## Starch synthase, chloroplastic/amyloplastic (GBSSII) in Oryza sativa

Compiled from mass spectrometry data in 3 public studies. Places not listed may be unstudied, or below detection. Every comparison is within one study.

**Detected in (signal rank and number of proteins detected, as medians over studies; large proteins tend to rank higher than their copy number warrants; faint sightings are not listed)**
* leaf | #990 of 8200 (2 studies, 460 to 1500)
* shoot | #2100 of 4300 (1 study)
* shoot (Oryza sativa with Rhizoctonia solani) | #2100 of 4300 (1 study)